== Proteome of cryopreserved primary human hepatocytes isolated from resected liver (1 to 253 of 3543) ==

Hepatocytes were isolated from each donor's resected liver tissue by two-step collagenase perfusion, frozen, then thawed, and dead cells were removed by Percoll centrifugation. Such isolated hepatocytes are a standard model for measuring how fast the liver metabolizes drugs.

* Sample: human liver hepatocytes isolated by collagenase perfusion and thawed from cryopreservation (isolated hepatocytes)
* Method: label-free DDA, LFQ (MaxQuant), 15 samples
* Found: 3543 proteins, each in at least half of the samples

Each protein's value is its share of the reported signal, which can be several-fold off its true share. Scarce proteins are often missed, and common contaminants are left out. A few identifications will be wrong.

Carbamoyl-phosphate synthase [ammonia], mitochondrial (CPS1): 41000 ppm; All-trans-retinol dehydrogenase [NAD(+)] ADH1B (ADH1B): 25000 ppm; Liver carboxylesterase 1 (CES1): 15000 ppm; Fructose-bisphosphate aldolase B (ALDOB): 15000 ppm; Hydroxymethylglutaryl-CoA synthase, mitochondrial (HMGCS2): 12000 ppm; Aldehyde dehydrogenase, mitochondrial (ALDH2): 11000 ppm; Glutamate dehydrogenase 1, mitochondrial (GLUD1): 11000 ppm; Epoxide hydrolase 1 (EPHX1): 11000 ppm; Actin, cytoplasmic 2 (ACTG1): 9400 ppm; Keratin, type II cytoskeletal 8 (KRT8): 8400 ppm; All-trans-retinol dehydrogenase [NAD(+)] ADH4 (ADH4): 8200 ppm; Formimidoyltransferase-cyclodeaminase (FTCD): 7600 ppm; Alanine--glyoxylate aminotransferase (AGXT): 7200 ppm; ATP synthase F(1) complex subunit beta, mitochondrial (ATP5F1B): 7000 ppm; L-xylulose reductase (DCXR): 7000 ppm; Protein disulfide-isomerase (P4HB): 6500 ppm; Fatty acid synthase (FASN): 6300 ppm.
Argininosuccinate synthase (ASS1): 6300 ppm; Glutathione S-transferase A2 (GSTA2): 6200 ppm; Phosphoenolpyruvate carboxykinase [GTP], mitochondrial (PCK2): 6100 ppm; 3-ketoacyl-CoA thiolase, mitochondrial (ACAA2): 6000 ppm; Long-chain-fatty-acid--CoA ligase 1 (ACSL1): 5900 ppm; Phosphatidylethanolamine-binding protein 1 (PEBP1): 5800 ppm; Keratin, type I cytoskeletal 18 (KRT18): 5800 ppm; Cytosolic 10-formyltetrahydrofolate dehydrogenase (ALDH1L1): 5300 ppm; Aldehyde dehydrogenase 1A1 (ALDH1A1): 5300 ppm; Glycine amidinotransferase, mitochondrial (GATM): 5100 ppm; Enoyl-CoA hydratase, mitochondrial (ECHS1): 5100 ppm; Fatty acid-binding protein, liver (FABP1): 5100 ppm; Betaine--homocysteine S-methyltransferase 1 (BHMT): 5100 ppm; UTP--glucose-1-phosphate uridylyltransferase (UGP2): 5000 ppm; Endoplasmin (HSP90B1): 4800 ppm; C-1-tetrahydrofolate synthase, cytoplasmic (MTHFD1): 4400 ppm; 60 kDa heat shock protein, mitochondrial (HSPD1): 4400 ppm.
Triokinase/FMN cyclase (TKFC): 4300 ppm; ATP synthase F(1) complex subunit alpha, mitochondrial (ATP5F1A): 4200 ppm; Acetyl-CoA acetyltransferase, mitochondrial (ACAT1): 4200 ppm; Albumin (ALB): 4200 ppm; Trifunctional enzyme subunit alpha, mitochondrial (HADHA): 4100 ppm; Alcohol dehydrogenase 1C (ADH1C): 4100 ppm; Catalase (CAT): 4100 ppm; Peroxisomal bifunctional enzyme (EHHADH): 4100 ppm; Arginase-1 (ARG1): 4000 ppm; Histone H4 (H4C1): 3800 ppm; Calreticulin (CALR): 3700 ppm; Elongation factor 1-alpha 1 (EEF1A1/EEF1A1P5): 3700 ppm; Delta-1-pyrroline-5-carboxylate dehydrogenase, mitochondrial (ALDH4A1): 3700 ppm; Aldehyde oxidase (AOX1): 3600 ppm; Aldo-keto reductase family 1 member C1 (AKR1C1): 3600 ppm; Glycogen phosphorylase, liver form (PYGL): 3600 ppm; Ornithine transcarbamylase, mitochondrial (OTC): 3600 ppm.
Glyceraldehyde-3-phosphate dehydrogenase (GAPDH): 3600 ppm; Histone H3.3 (H3-3A): 3500 ppm; Methylmalonate-semialdehyde/malonate-semialdehyde dehydrogenase [acylating], mitochondrial (ALDH6A1): 3500 ppm; Annexin A6 (ANXA6): 3300 ppm; Peroxiredoxin-6 (PRDX6): 3300 ppm; Fructose-1,6-bisphosphatase 1 (FBP1): 3300 ppm; Pyruvate carboxylase, mitochondrial (PC): 3200 ppm; 4-aminobutyrate aminotransferase, mitochondrial (ABAT): 3200 ppm; Phosphoglucomutase-1 (PGM1): 3200 ppm; Myosin-9 (MYH9): 3100 ppm; Aspartate aminotransferase, mitochondrial (GOT2): 3100 ppm; Endoplasmic reticulum chaperone BiP (HSPA5): 3000 ppm; Histone H2A type 2-C (H2AC20/H2AC18/H2AC7): 3000 ppm; L-lactate dehydrogenase A chain (LDHA): 3000 ppm; 4-hydroxyphenylpyruvate dioxygenase (HPD): 2900 ppm; Histone H2B type 2-E (H2BC21/H2BC3/H2BC17/…): 2800 ppm; Microsomal triglyceride transfer protein large subunit (MTTP): 2800 ppm.
Acyl-coenzyme A synthetase ACSM2B, mitochondrial (ACSM2B): 2800 ppm; Isocitrate dehydrogenase [NADP] cytoplasmic (IDH1): 2800 ppm; Electron transfer flavoprotein subunit alpha, mitochondrial (ETFA): 2700 ppm; UDP-glucuronosyltransferase 2B7 (UGT2B7): 2700 ppm; Spectrin alpha chain, non-erythrocytic 1 (SPTAN1): 2700 ppm; Carbonyl reductase [NADPH] 1 (CBR1): 2700 ppm; Glyoxylate reductase/hydroxypyruvate reductase (GRHPR): 2700 ppm; Glycogen debranching enzyme (AGL): 2600 ppm; Alpha-enolase (ENO1): 2600 ppm; Aspartate aminotransferase, cytoplasmic (GOT1): 2600 ppm; Alcohol dehydrogenase 6 (ADH6): 2500 ppm; Sorbitol dehydrogenase (SORD): 2500 ppm; Long-chain fatty acid transport protein 5 (SLC27A5): 2500 ppm; Cytochrome b5 (CYB5A): 2500 ppm; Protein disulfide-isomerase A3 (PDIA3): 2500 ppm; Thiosulfate sulfurtransferase (TST): 2500 ppm; Heat shock protein HSP 90-alpha (HSP90AA1): 2400 ppm.
10 kDa heat shock protein, mitochondrial (HSPE1): 2400 ppm; Neutral alpha-glucosidase AB (GANAB): 2400 ppm; Hydroxyacyl-coenzyme A dehydrogenase, mitochondrial (HADH): 2400 ppm; Protein disulfide-isomerase A4 (PDIA4): 2400 ppm; Stress-70 protein, mitochondrial (HSPA9): 2300 ppm; Aminoacylase-1 (ACY1): 2300 ppm; Aldo-keto reductase family 1 member A1 (AKR1A1): 2300 ppm; Glutathione S-transferase omega-1 (GSTO1): 2300 ppm; 17-beta-hydroxysteroid dehydrogenase type 6 (HSD17B6): 2200 ppm; Serine hydroxymethyltransferase, cytosolic (SHMT1): 2200 ppm; Ras GTPase-activating-like protein IQGAP2 (IQGAP2): 2200 ppm; Argininosuccinate lyase (ASL): 2200 ppm; ADP/ATP translocase 3 (SLC25A6): 2200 ppm; 2-iminobutanoate/2-iminopropanoate deaminase (RIDA): 2200 ppm; NAD(P) transhydrogenase, mitochondrial (NNT): 2200 ppm; Peroxiredoxin-1 (PRDX1): 2200 ppm; Triosephosphate isomerase (TPI1): 2200 ppm.
Flavin-containing monooxygenase 3 (FMO3): 2200 ppm; Cytochrome P450 2A7 (CYP2A7): 2200 ppm; Methanethiol oxidase (SELENBP1): 2100 ppm; Delta(3,5)-Delta(2,4)-dienoyl-CoA isomerase, mitochondrial (ECH1): 2100 ppm; Alpha-aminoadipic semialdehyde dehydrogenase (ALDH7A1): 2100 ppm; 2-Hydroxyacid oxidase 1 (HAO1): 2100 ppm; Alpha-actinin-4 (ACTN4): 2100 ppm; Electrogenic aspartate/glutamate antiporter SLC25A13, mitochondrial (SLC25A13): 2000 ppm; Trifunctional enzyme subunit beta, mitochondrial (HADHB): 2000 ppm; 3-mercaptopyruvate sulfurtransferase (MPST): 2000 ppm; Peroxisomal multifunctional enzyme type 2 (HSD17B4): 2000 ppm; Malate dehydrogenase, mitochondrial (MDH2): 2000 ppm; Ribosome-binding protein 1 (RRBP1): 2000 ppm; Isocitrate dehydrogenase [NADP], mitochondrial (IDH2): 2000 ppm; 2,4-dienoyl-CoA reductase [(3E)-enoyl-CoA-producing], mitochondrial (DECR1): 2000 ppm; Cytochrome P450 2C8 (CYP2C8): 1900 ppm; Superoxide dismutase [Mn], mitochondrial (SOD2): 1900 ppm.
Heat shock cognate 71 kDa protein (HSPA8): 1900 ppm; Elongation factor 2 (EEF2): 1900 ppm; Sterol carrier protein 2 (SCP2): 1900 ppm; Tubulin alpha-1B chain (TUBA1B): 1900 ppm; Electron transfer flavoprotein subunit beta (ETFB): 1900 ppm; Cathepsin D (CTSD): 1900 ppm; Spectrin beta chain, non-erythrocytic 1 (SPTBN1): 1800 ppm; Ubiquitin-ribosomal protein eS31 fusion protein (RPS27A): 1800 ppm; Glycine N-acyltransferase (GLYAT): 1800 ppm; Pyruvate kinase PKLR (PKLR): 1800 ppm; Calnexin (CANX): 1700 ppm; Very long-chain specific acyl-CoA dehydrogenase, mitochondrial (ACADVL): 1700 ppm; Cytochrome P450 2C9 (CYP2C9): 1700 ppm; Short/branched chain specific acyl-CoA dehydrogenase, mitochondrial (ACADSB): 1700 ppm; Cytoplasmic aconitate hydratase (ACO1): 1700 ppm; Amine oxidase [flavin-containing] B (MAOB): 1600 ppm; Prostaglandin reductase 1 (PTGR1): 1600 ppm.
Phosphoglycerate kinase 1 (PGK1): 1600 ppm; Medium-chain specific acyl-CoA dehydrogenase, mitochondrial (ACADM): 1600 ppm; Carbonic anhydrase 2 (CA2): 1600 ppm; Dolichyl-diphosphooligosaccharide--protein glycosyltransferase subunit 1 (RPN1): 1600 ppm; Sulfotransferase 2A1 (SULT2A1): 1600 ppm; Filamin-B (FLNB): 1600 ppm; Flavin reductase (NADPH) (BLVRB): 1600 ppm; Fumarylacetoacetase (FAH): 1500 ppm; Plectin (PLEC): 1500 ppm; Ketohexokinase (KHK): 1500 ppm; S-adenosylmethionine synthase isoform type-1 (MAT1A): 1500 ppm; Cytosolic non-specific dipeptidase (CNDP2): 1500 ppm; Sarcosine dehydrogenase, mitochondrial (SARDH): 1500 ppm; D-3-phosphoglycerate dehydrogenase (PHGDH): 1500 ppm; Fumarate hydratase, mitochondrial (FH): 1500 ppm; Retinol dehydrogenase 16 (RDH16): 1500 ppm; Quinone oxidoreductase (CRYZ): 1500 ppm.
Short-chain specific acyl-CoA dehydrogenase, mitochondrial (ACADS): 1500 ppm; Protein disulfide-isomerase A6 (PDIA6): 1400 ppm; Profilin-1 (PFN1): 1400 ppm; Alcohol dehydrogenase class-3 (ADH5): 1400 ppm; Ferritin light chain (FTL): 1400 ppm; 3-ketoacyl-CoA thiolase, peroxisomal (ACAA1): 1400 ppm; Prohibitin 1 (PHB1): 1400 ppm; Apoptosis-inducing factor 1, mitochondrial (AIFM1): 1400 ppm; Dimethylglycine dehydrogenase, mitochondrial (DMGDH): 1400 ppm; Glycine dehydrogenase (decarboxylating), mitochondrial (GLDC): 1400 ppm; Succinate-semialdehyde dehydrogenase, mitochondrial (ALDH5A1): 1300 ppm; Tubulin beta-4B chain (TUBB4B): 1300 ppm; Aldo-keto reductase family 7 member A3 (AKR7A3): 1300 ppm; Sulfotransferase 1A1 (SULT1A1): 1300 ppm; 17-beta-hydroxysteroid dehydrogenase 13 (HSD17B13): 1300 ppm; Prohibitin-2 (PHB2): 1300 ppm; Serotransferrin (TF): 1300 ppm.
Glucose-6-phosphate isomerase (GPI): 1300 ppm; NAD kinase 2, mitochondrial (NADK2): 1300 ppm; Carboxymethylenebutenolidase homolog (CMBL): 1300 ppm; Bifunctional epoxide hydrolase 2 (EPHX2): 1300 ppm; Cytochrome P450 4F2 (CYP4F2): 1300 ppm; D-beta-hydroxybutyrate dehydrogenase, mitochondrial (BDH1): 1200 ppm; Glycerol-3-phosphate dehydrogenase [NAD(+)], cytoplasmic (GPD1): 1200 ppm; Aldehyde dehydrogenase X, mitochondrial (ALDH1B1): 1200 ppm; NADPH--cytochrome P450 reductase (POR): 1200 ppm; Alanine aminotransferase 1 (GPT): 1200 ppm; Cytochrome P450 3A4 (CYP3A4): 1200 ppm; Cytosol aminopeptidase (LAP3): 1200 ppm; Peptidyl-prolyl cis-trans isomerase B (PPIB): 1200 ppm; Flavin-containing monooxygenase 5 (FMO5): 1200 ppm; 2-aminomuconic semialdehyde dehydrogenase (ALDH8A1): 1200 ppm; Alcohol dehydrogenase 1A (ADH1A): 1200 ppm; Succinate--CoA ligase [GDP-forming] subunit beta, mitochondrial (SUCLG2): 1200 ppm.
Cytochrome P450 1A2 (CYP1A2): 1200 ppm; Putative protein-lysine deacylase ABHD14B (ABHD14B): 1100 ppm; UDP-glucuronosyltransferase 2B4 (UGT2B4): 1100 ppm; Neuroblast differentiation-associated protein AHNAK (AHNAK): 1100 ppm; Histone H1.4 (H1-4): 1100 ppm; Dolichyl-diphosphooligosaccharide--protein glycosyltransferase subunit 2 (RPN2): 1100 ppm; Annexin A4 (ANXA4): 1100 ppm; Phosphoglycerate mutase 1 (PGAM1): 1100 ppm; Calmodulin (CALM2): 1100 ppm; UDP-glucuronosyltransferase 1A6 (UGT1A6): 1100 ppm; 14-3-3 protein epsilon (YWHAE): 1100 ppm; Peroxisomal acyl-coenzyme A oxidase 2 (ACOX2): 1100 ppm; Adenosylhomocysteinase (AHCY): 1100 ppm; Cytochrome c oxidase subunit 2 (MT-CO2): 1100 ppm; Prelamin-A/C (LMNA): 1100 ppm; Ferritin heavy chain (FTH1): 1000 ppm; Aconitate hydratase, mitochondrial (ACO2): 1000 ppm.
D-dopachrome decarboxylase (DDT/DDTL): 1000 ppm; Homogentisate 1,2-dioxygenase (HGD): 1000 ppm; Superoxide dismutase [Cu-Zn] (SOD1): 1000 ppm; Non-selective voltage-gated ion channel VDAC1 (VDAC1): 1000 ppm; Dihydropyrimidinase (DPYS): 1000 ppm; 3-hydroxyacyl-CoA dehydrogenase type-2 (HSD17B10): 1000 ppm; Clathrin heavy chain 1 (CLTC): 1000 ppm; Staphylococcal nuclease domain-containing protein 1 (SND1): 990 ppm; UDP-glucose 6-dehydrogenase (UGDH): 990 ppm; Long-chain fatty acid transport protein 2 (SLC27A2): 980 ppm; Protein-glutamine gamma-glutamyltransferase 2 (TGM2): 970 ppm; Isovaleryl-CoA dehydrogenase, mitochondrial (IVD): 970 ppm; 11-beta-hydroxysteroid dehydrogenase 1 (HSD11B1): 960 ppm; Protein NipSnap homolog 1 (NIPSNAP1): 950 ppm; Serine hydroxymethyltransferase, mitochondrial (SHMT2): 950 ppm; Cytochrome P450 2E1 (CYP2E1): 950 ppm; Proteasome activator complex subunit 1 (PSME1): 950 ppm.
Actin, alpha skeletal muscle (ACTA1/ACTC1/ACTG2/…): 950 ppm; Amine oxidase [flavin-containing] A (MAOA): 940 ppm; UDP-glucuronosyltransferase 2B17 (UGT2B17): 930 ppm; Elongation factor 1-gamma (EEF1G): 930 ppm; Phenylalanine-4-hydroxylase (PAH): 930 ppm; Thiol S-methyltransferase TMT1A (TMT1A): 920 ppm; 4-trimethylaminobutyraldehyde dehydrogenase (ALDH9A1): 920 ppm; Adenylate kinase 2, mitochondrial (AK2): 920 ppm; Electron transfer flavoprotein-ubiquinone oxidoreductase, mitochondrial (ETFDH): 920 ppm; Complement C3 (C3): 920 ppm; 3-hydroxyisobutyryl-CoA hydrolase, mitochondrial (HIBCH): 910 ppm; Aldo-keto reductase family 1 member C4 (AKR1C4): 910 ppm; Aldehyde dehydrogenase family 3 member A2 (ALDH3A2): 910 ppm; Lambda-crystallin homolog (CRYL1): 910 ppm; Cytochrome P450 4A11 (CYP4A11): 900 ppm; 3-hydroxyanthranilate 3,4-dioxygenase (HAAO): 900 ppm; Solute carrier family 25 member 3 (SLC25A3): 890 ppm.
Cytochrome b-c1 complex subunit 2, mitochondrial (UQCRC2): 880 ppm; Dihydropteridine reductase (QDPR): 880 ppm; 1,4-alpha-glucan-branching enzyme (GBE1): 870 ppm; Nicotinamide N-methyltransferase (NNMT): 870 ppm; Mitochondrial carrier homolog 2 (MTCH2): 860 ppm; Bile acid-CoA:amino acid N-acyltransferase (BAAT): 860 ppm; Peroxiredoxin-2 (PRDX2): 860 ppm; Guanidino acid hydrolase, mitochondrial (AGMAT): 860 ppm; Acyl-coenzyme A thioesterase 1 (ACOT1): 860 ppm; Rab GDP dissociation inhibitor beta (GDI2): 860 ppm; NADH-cytochrome b5 reductase 3 (CYB5R3): 860 ppm; Succinate dehydrogenase [ubiquinone] flavoprotein subunit, mitochondrial (SDHA): 850 ppm; Urocanate hydratase (UROC1): 850 ppm; Glutathione S-transferase A1 (GSTA1): 850 ppm; Methylmalonyl-CoA mutase, mitochondrial (MMUT): 840 ppm.

Urea-cycle enzymes (CPS1, OTC, ASS1, ARG1) sit near the top alongside alcohol and aldehyde dehydrogenases, carboxylesterase 1 and epoxide hydrolase 1, which matches mature hepatocytes. Haemoglobin is not among the most abundant proteins, consistent with blood being washed out during isolation. The cells were cryopreserved and thawed before analysis, so the profile may differ somewhat from fresh cells.